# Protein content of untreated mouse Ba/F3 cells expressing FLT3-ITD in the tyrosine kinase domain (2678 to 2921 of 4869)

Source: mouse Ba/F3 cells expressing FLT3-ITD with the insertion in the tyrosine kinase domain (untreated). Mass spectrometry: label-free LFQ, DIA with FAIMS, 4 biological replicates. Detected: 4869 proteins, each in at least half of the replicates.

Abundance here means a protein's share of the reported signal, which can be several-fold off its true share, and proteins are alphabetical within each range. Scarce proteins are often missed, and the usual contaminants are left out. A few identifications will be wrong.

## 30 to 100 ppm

| gene | accession | description |
| --- | --- | --- |
| Acadsb | Q9DBL1 | Short/branched chain specific acyl-CoA dehydrogenase, mitochondrial |
| Acot8 | P58137 | Acyl-coenzyme A thioesterase 8 |
| Acsl1 | P41216 | Long-chain-fatty-acid--CoA ligase 1 |
| Akt2 | Q60823 | RAC-beta serine/threonine-protein kinase |
| Ankhd1 | E9Q1M6 | Ankyrin repeat and KH domain containing 1 |
| Ankrd52 | Q8BTI7 | Serine/threonine-protein phosphatase 6 regulatory ankyrin repeat subunit C |
| Arf5 | P84084 | ADP-ribosylation factor 5 |
| Atp6v1f | Q9D1K2 | V-type proton ATPase subunit F |
| Atp6v1h | Q8BVE3 | V-type proton ATPase subunit H |
| Atpaf2 | Q91YY4 | ATP synthase mitochondrial F1 complex assembly factor 2 |
| Brd3 | Q8K2F0 | Bromodomain-containing protein 3 |
| Casp6 | O08738 | Caspase-6 |
| Cdca8 | Q8BHX3 | Borealin |
| Cert1 | Q9EQG9 | Ceramide transfer protein |
| Cit | P49025 | Citron Rho-interacting kinase |
| Clcc1 | Q99LI2 | Chloride channel CLIC-like protein 1 |
| Clk3 | O35492 | Dual specificity protein kinase CLK3 |
| Cmss1 | Q9CZT6 | Protein CMSS1 |
| Cog4 | Q8R1U1 | Conserved oligomeric Golgi complex subunit 4 |
| Comt | O88587 | Catechol O-methyltransferase |
| Csgalnact2 | Q8C1F4 | Chondroitin sulfate N-acetylgalactosaminyltransferase 2 |
| Cyp11a1 | Q9QZ82 | Cholesterol side-chain cleavage enzyme, mitochondrial |
| Dcp1a | Q91YD3 | mRNA-decapping enzyme 1A |
| Dctpp1 | Q9QY93 | dCTP pyrophosphatase 1 |
| Dhx37 | Q6NZL1 | DEAH (Asp-Glu-Ala-His) box polypeptide 37 |
| Dhx8 | A2A4P0 | ATP-dependent RNA helicase DHX8 |
| Dpf2 | Q61103 | Zinc finger protein ubi-d4 |
| Epm2aip1 | Q8VEH5 | EPM2A-interacting protein 1 |
| Fam50a | Q9WV03 | Protein FAM50A |
| Foxk1 | P42128 | Forkhead box protein K1 |
| Galns | Q571E4 | N-acetylgalactosamine-6-sulfatase |
| Gla | P51569 | Alpha-galactosidase A |
| Hsd17b11 | Q9EQ06 | Estradiol 17-beta-dehydrogenase 11 |
| Hypk | Q9CR41 | Huntingtin-interacting protein K |
| Idh1 | O88844 | Isocitrate dehydrogenase [NADP] cytoplasmic |
| Ikbkb | O88351 | Inhibitor of nuclear factor kappa-B kinase subunit beta |
| Inf2 | Q0GNC1 | Inverted formin-2 |
| Lage3 | Q9CR70 | EKC/KEOPS complex subunit Lage3 |
| Lamtor1 | Q9CQ22 | Ragulator complex protein LAMTOR1 |
| Lamtor5 | Q9D1L9 | Ragulator complex protein LAMTOR5 |
| Leo1 | Q5XJE5 | RNA polymerase-associated protein LEO1 |
| Ltv1 | Q6NSQ7 | Protein LTV1 homolog |
| Mad1l1 | Q9WTX8 | Mitotic spindle assembly checkpoint protein MAD1 |
| Map1lc3b/Map1lc3a | Q9CQV6 | Microtubule-associated protein 1 light chain 3 beta |
| Mbd3 | Q9Z2D8 | Methyl-CpG-binding domain protein 3 |
| Mettl16 | Q9CQG2 | RNA N(6)-adenosine-methyltransferase METTL16 |
| Mios | Q8VE19 | GATOR2 complex protein MIOS |
| Mpp1 | P70290 | 55 kDa erythrocyte membrane protein |
| Mrpl48 | Q8JZS9 | Large ribosomal subunit protein mL48 |
| Mrps26 | Q80ZS3 | Small ribosomal subunit protein mS26 |
| Mta1 | Q8K4B0 | Metastasis-associated protein MTA1 |
| Ndor1 | A2AI05 | NADPH-dependent diflavin oxidoreductase 1 |
| Ndufa3 | Q9CQ91 | NADH dehydrogenase [ubiquinone] 1 alpha subcomplex subunit 3 |
| Ndufb4 | Q9CQC7 | NADH dehydrogenase [ubiquinone] 1 beta subcomplex subunit 4 |
| Ndufb8 | Q9D6J5 | NADH dehydrogenase [ubiquinone] 1 beta subcomplex subunit 8, mitochondrial |
| Nemf | Q8CCP0 | Ribosome quality control complex subunit NEMF |
| Nenf | Q9CQ45 | Neudesin |
| Nfatc2 | Q60591 | Nuclear factor of activated T-cells, cytoplasmic 2 |
| Ngp | O08692 | Neutrophilic granule protein |
| Nrm | Q8VC65 | Nurim |
| Obi1 | Q8K2Y0 | ORC ubiquitin ligase 1 |
| Pdp2 | Q504M2 | [Pyruvate dehydrogenase [acetyl-transferring]]-phosphatase 2, mitochondrial |
| Pdxk | Q8K183 | Pyridoxal kinase |
| Pgm3 | Q9CYR6 | Phosphoacetylglucosamine mutase |
| Pik3r1 | P26450 | Phosphatidylinositol 3-kinase regulatory subunit alpha |
| Pip4k2c | Q91XU3 | Phosphatidylinositol 5-phosphate 4-kinase type-2 gamma |
| Polr2h | Q923G2 | DNA-directed RNA polymerases I, II, and III subunit RPABC3 |
| Polr2j | O08740 | DNA-directed RNA polymerase II subunit RPB11 |
| Pon3 | Q62087 | Serum paraoxonase/lactonase 3 |
| Ppil2 | Q9D787 | RING-type E3 ubiquitin-protein ligase PPIL2 |
| Ppp2r5c | Q60996 | Serine/threonine-protein phosphatase 2A 56 kDa regulatory subunit gamma isoform |
| Ppp2r5e | Q61151 | Serine/threonine-protein phosphatase 2A 56 kDa regulatory subunit epsilon isoform |
| Prkdc | P97313 | DNA-dependent protein kinase catalytic subunit |
| Prmt3 | Q922H1 | Protein arginine N-methyltransferase 3 |
| Prpf38a | Q4FK66 | Pre-mRNA-splicing factor 38A |
| Prpf39 | Q8K2Z2 | Pre-mRNA-processing factor 39 |
| Ptpmt1 | Q66GT5 | Phosphatidylglycerophosphatase and protein-tyrosine phosphatase 1 |
| Pus7l | Q8CE46 | Pseudouridylate synthase PUS7L |
| Rabggta | Q9JHK4 | Geranylgeranyl transferase type-2 subunit alpha |
| Rasal3 | Q8C2K5 | RAS protein activator like-3 |
| Rela | Q04207 | Transcription factor p65 |
| Rpp40 | Q8R1F9 | Ribonuclease P protein subunit p40 |
| Rps6ka5 | Q8C050 | Ribosomal protein S6 kinase alpha-5 |
| Rpusd2 | Q149F1 | Pseudouridylate synthase RPUSD2 |
| Rras2 | P62071 | Ras-related protein R-Ras2 |
| Rsbn1 | Q80T69 | Lysine-specific demethylase 9 |
| Rsbn1l | D3Z0K6 | Round spermatid basic protein 1-like |
| Sec24d | Q6NXL1 | SEC24 homolog D, COPII coat complex component |
| Selenof | Q9ERR7 | Selenoprotein F |
| Sh3bgrl3 | Q91VW3 | SH3 domain-binding glutamic acid-rich-like protein 3 |
| Smad2 | Q62432 | Mothers against decapentaplegic homolog 2 |
| Sp3 | O70494 | Transcription factor Sp3 |
| Stag1 | Q9D3E6 | Cohesin subunit SA-1 |
| Sun1 | Q9D666 | SUN domain-containing protein 1 |
| Tap2 | P36371 | Antigen peptide transporter 2 |
| Tbcel | Q8C5W3 | Tubulin-specific chaperone cofactor E-like protein |
| Tomm34 | Q9CYG7 | Mitochondrial import receptor subunit TOM34 |
| Tp53bp1 | P70399 | TP53-binding protein 1 |
| Ubr7 | Q8BU04 | Putative E3 ubiquitin-protein ligase UBR7 |
| Vps33b | P59016 | Vacuolar protein sorting-associated protein 33B |
| Vps52 | Q8C754 | Vacuolar protein sorting-associated protein 52 homolog |
| Washc2 | Q6PGL7 | WASH complex subunit 2 |
| Wdr48 | Q8BH57 | WD repeat-containing protein 48 |
| Zc3h4 | Q6ZPZ3 | Zinc finger CCCH domain-containing protein 4 |
| Zmat2 | Q9CPW7 | Zinc finger matrin-type protein 2 |
| Zng1 | Q8VEH6 | Zinc-regulated GTPase metalloprotein activator 1 |

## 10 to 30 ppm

| gene | accession | name |
| --- | --- | --- |
| Acad8 | Q9D7B6 | Isobutyryl-CoA dehydrogenase, mitochondrial |
| Actr1b | Q8R5C5 | Beta-centractin |
| Alkbh5 | Q3TSG4 | RNA demethylase ALKBH5 |
| Ankrd10 | Q99LW0 | Ankyrin repeat domain-containing protein 10 |
| Arfgef2 | A2A5R2 | Brefeldin A-inhibited guanine nucleotide-exchange protein 2 |
| Ascc1 | Q9D8Z1 | Activating signal cointegrator 1 complex subunit 1 |
| Ascc2 | Q91WR3 | Activating signal cointegrator 1 complex subunit 2 |
| Aup1 | P70295 | Lipid droplet-regulating VLDL assembly factor AUP1 |
| B4galnt1 | Q09200 | Beta-1,4 N-acetylgalactosaminyltransferase 1 |
| Babam1 | Q3UI43 | BRISC and BRCA1-A complex member 1 |
| Bak1 | O08734 | Bcl-2 homologous antagonist/killer |
| Bnip3 | O55003 | BCL2/adenovirus E1B 19 kDa protein-interacting protein 3 |
| Bud23 | Q9CY21 | 18S rRNA (guanine-N(7))-methyltransferase |
| Cbll1 | Q9JIY2 | E3 ubiquitin-protein ligase Hakai |
| Ccnh | Q61458 | Cyclin-H |
| Cdk17 | Q8K0D0 | Cyclin-dependent kinase 17 |
| Cggbp1 | Q8BHG9 | CGG triplet repeat-binding protein 1 |
| Chaf1b | Q9D0N7 | Chromatin assembly factor 1 subunit B |
| Chd3 | B1AR17 | Chromodomain helicase DNA binding protein 3 |
| Chp1 | P61022 | Calcineurin B homologous protein 1 |
| Chst12 | Q99LL3 | Carbohydrate sulfotransferase 12 |
| Cnpy4 | Q8BQ47 | Protein canopy homolog 4 |
| Cog1 | Q9Z160 | Conserved oligomeric Golgi complex subunit 1 |
| Cog3 | E9QL65 | Conserved oligomeric Golgi complex subunit 3 |
| Csnk1a1 | E9Q2U6 | Casein kinase I isoform alpha |
| Ctnna1 | P26231 | Catenin alpha-1 |
| Dcaf7 | P61963 | DDB1- and CUL4-associated factor 7 |
| Ddhd2 | Q80Y98 | Triacylglycerol hydrolase DDHD2 |
| Dennd4c | A6H8H2 | DENN domain-containing protein 4C |
| Denr | Q9CQJ6 | Density-regulated protein |
| Dffa | O54786 | DNA fragmentation factor subunit alpha |
| Dgkz | Q80UP3 | Diacylglycerol kinase zeta |
| Diaph3 | Q9Z207 | Protein diaphanous homolog 3 |
| Dicer1 | Q8R418 | Endoribonuclease Dicer |
| Dna2 | Q6ZQJ5 | DNA replication ATP-dependent helicase/nuclease DNA2 |
| Dnajc6 | Q80TZ3 | Auxilin |
| Dpp8 | Q80YA7 | Dipeptidyl peptidase 8 |
| Dtd1 | Q9DD18 | D-aminoacyl-tRNA deacylase 1 |
| Emc7 | Q9EP72 | Endoplasmic reticulum membrane protein complex subunit 7 |
| Gclc | P97494 | Glutamate--cysteine ligase catalytic subunit |
| Gna13 | P27601 | Guanine nucleotide-binding protein subunit alpha-13 |
| Golga4 | Q91VW5 | Golgin subfamily A member 4 |
| Gss | P51855 | Glutathione synthetase |
| Gtf2b | P62915 | Transcription initiation factor IIB |
| Hacd3 | Q8K2C9 | Very-long-chain (3R)-3-hydroxyacyl-CoA dehydratase 3 |
| Hint2 | Q9D0S9 | Adenosine 5'-monophosphoramidase HINT2 |
| Ifitm2 | Q99J93 | Interferon-induced transmembrane protein 2 |
| Inpp5b | Q8K337 | Type II inositol 1,4,5-trisphosphate 5-phosphatase |
| Ints11 | Q9CWS4 | Integrator complex subunit 11 |
| Khdc4 | Q3TCX3 | KH homology domain-containing protein 4 |
| Kif23 | E9Q5G3 | Kinesin-like protein KIF23 |
| Lcmt1 | A2RTH5 | Leucine carboxyl methyltransferase 1 |
| Lpp | Q8BFW7 | Lipoma-preferred partner homolog |
| Lsm2 | O35900 | U6 snRNA-associated Sm-like protein LSm2 |
| Mak16 | Q8BGS0 | Protein MAK16 homolog |
| Man1a2 | P39098 | Mannosyl-oligosaccharide 1,2-alpha-mannosidase IB |
| Man2c1 | Q91W89 | Alpha-mannosidase 2C1 |
| Mapk3 | Q63844 | Mitogen-activated protein kinase 3 |
| Marf1 | Q8BJ34 | Meiosis regulator and mRNA stability factor 1 |
| Mpi | Q924M7 | Mannose-6-phosphate isomerase |
| Mpo | P11247 | Myeloperoxidase |
| Mrpl12 | Q9DB15 | Large ribosomal subunit protein bL12m |
| Mrpl46 | Q9EQI8 | Large ribosomal subunit protein mL46 |
| Mtpap | Q9D0D3 | Poly(A) RNA polymerase, mitochondrial |
| Nbn | Q9R207 | Nibrin |
| Ncoa5 | Q91W39 | Nuclear receptor coactivator 5 |
| Ncor2 | F8VQL9 | Nuclear receptor corepressor 2 |
| Ndufab1 | Q9CR21 | Acyl carrier protein, mitochondrial |
| Ndufb7 | Q9CR61 | NADH dehydrogenase [ubiquinone] 1 beta subcomplex subunit 7 |
| Ndufs7 | Q9DC70 | NADH dehydrogenase [ubiquinone] iron-sulfur protein 7, mitochondrial |
| Ndufs8 | Q8K3J1 | NADH dehydrogenase [ubiquinone] iron-sulfur protein 8, mitochondrial |
| Nek6 | Q9ES70 | Serine/threonine-protein kinase Nek6 |
| Nmt2 | O70311 | Glycylpeptide N-tetradecanoyltransferase 2 |
| Nol7 | Q9D7Z3 | U3 small nucleolar RNA-associated protein NOL7 |
| Nop9 | Q8BMC4 | Nucleolar protein 9 |
| Nqo2 | Q9JI75 | Ribosyldihydronicotinamide dehydrogenase [quinone] |
| Ntan1 | Q64311 | Protein N-terminal asparagine amidohydrolase |
| Nubp2 | Q9R061 | Cytosolic Fe-S cluster assembly factor NUBP2 |
| Nudcd3 | Q8R1N4 | NudC domain-containing protein 3 |
| Ociad1 | Q9CRD0 | OCIA domain-containing protein 1 |
| Pdlim7 | Q3TJD7 | PDZ and LIM domain protein 7 |
| Pgam5 | Q8BX10 | Serine/threonine-protein phosphatase PGAM5, mitochondrial |
| Phf3 | B2RQG2 | PHD finger protein 3 |
| Phf8 | Q80TJ7 | Histone lysine demethylase PHF8 |
| Pla2g15 | Q8VEB4 | Lysosomal phospholipase A and acyltransferase |
| Poglut1 | Q8BYB9 | Protein O-glucosyltransferase 1 |
| Polr2i | P60898 | DNA-directed RNA polymerase II subunit RPB9 |
| Psmd10 | Q9Z2X2 | 26S proteasome non-ATPase regulatory subunit 10 |
| Ptgr1 | Q91YR9 | Prostaglandin reductase 1 |
| Pxn | Q8VI36 | Paxillin |
| Rbl1 | Q64701 | Retinoblastoma-like protein 1 |
| Rbm4/Rbm4b | Q8C7Q4 | RNA-binding protein 4 |
| Rfk | Q8CFV9 | Riboflavin kinase |
| Rheb | Q921J2 | GTP-binding protein Rheb |
| Ripor1 | Q68FE6 | Rho family-interacting cell polarization regulator 1 |
| Rnaseh2b | Q80ZV0 | Ribonuclease H2 subunit B |
| Rprd2 | Q6NXI6 | Regulation of nuclear pre-mRNA domain-containing protein 2 |
| RtcA | Q9D7H3 | RNA 3'-terminal phosphate cyclase |
| Sap130 | Q8BIH0 | Histone deacetylase complex subunit SAP130 |
| Scaf4 | Q7TSH6 | SR-related and CTD-associated factor 4 |
| Scfd2 | Q8BTY8 | Sec1 family domain-containing protein 2 |
| Sdf4 | Q61112 | 45 kDa calcium-binding protein |
| Senp3 | Q9EP97 | Sentrin-specific protease 3 |
| Sgpl1 | Q8R0X7 | Sphingosine-1-phosphate lyase 1 |
| Sipa1 | E9Q0Y4 | Signal-induced proliferation-associated protein 1 |
| Slc25a10 | Q9QZD8 | Mitochondrial dicarboxylate carrier |
| Slc4a7 | Q8BTY2 | Sodium bicarbonate cotransporter 3 |
| Smc6 | Q924W5 | Structural maintenance of chromosomes protein 6 |
| Snap29 | Q9ERB0 | Synaptosomal-associated protein 29 |
| Snap47 | Q8R570 | Synaptosomal-associated protein 47 |
| Spats2 | Q8K1N4 | Spermatogenesis-associated serine-rich protein 2 |
| Stk17b | Q8BG48 | Serine/threonine-protein kinase 17B |
| Strn4 | P58404 | Striatin-4 |
| Syf2 | Q9D198 | Pre-mRNA-splicing factor SYF2 |
| Taf15 | Q8BQ46 | TAF15 RNA polymerase II, TATA box binding protein (TBP)-associated factor |
| Tbc1d1 | Q60949 | TBC1 domain family member 1 |
| Tbc1d8b | A3KGB4 | TBC1 domain family member 8B |
| Tex30 | Q3TUU5 | Testis-expressed protein 30 |
| Toe1 | Q9D2E2 | Target of EGR1 protein 1 |
| Top3b | Q9Z321 | DNA topoisomerase 3-beta-1 |
| Tram1 | Q91V04 | Translocating chain-associated membrane protein 1 |
| Trmt1l | A2RSY6 | tRNA (guanine(27)-N(2))-dimethyltransferase |
| Tsg101 | Q61187 | Tumor susceptibility gene 101 protein |
| Tut7 | Q5BLK4 | Terminal uridylyltransferase 7 |
| Ube2v2 | Q9D2M8 | Ubiquitin-conjugating enzyme E2 variant 2 |
| Ubqln4 | Q99NB8 | Ubiquilin-4 |
| Unc45a | Q99KD5 | Protein unc-45 homolog A |
| Upp1 | P52624 | Uridine phosphorylase 1 |
| Usp8 | Q80U87 | Ubiquitin carboxyl-terminal hydrolase 8 |
| Vamp7 | P70280 | Vesicle-associated membrane protein 7 |
| Vars2 | Q3U2A8 | Valine--tRNA ligase, mitochondrial |
| Vps45 | P97390 | Vacuolar protein sorting-associated protein 45 |
| Vti1b | O88384 | Vesicle transport through interaction with t-SNAREs homolog 1B |
| Washc5 | Q8C2E7 | WASH complex subunit 5 |
| Wdr73 | Q9CWR1 | Integrator complex assembly factor WDR73 |
| Yif1a | Q91XB7 | Protein YIF1A |
| Ythdc2 | B2RR83 | 3'-5' RNA helicase YTHDC2 |
| Znf280c | Q6P3Y5 | Zinc finger protein 280C |